**A0A0K8RHR7 (putative chaperonin complex component tcp-1 gamma subunit cct3) in Ixodes ricinus**

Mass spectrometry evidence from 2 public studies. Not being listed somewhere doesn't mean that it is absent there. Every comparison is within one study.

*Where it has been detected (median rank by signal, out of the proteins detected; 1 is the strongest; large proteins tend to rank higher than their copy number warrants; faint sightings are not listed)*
midgut — #260 of 940 (2 studies, 240 to 270)

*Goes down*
4 days after detachment vs unfed — midgut of adult female Ixodes ricinus ticks — 4.1-fold (n=3)
6 days after detachment vs unfed — midgut of adult female Ixodes ricinus ticks — 6.1-fold (n=3)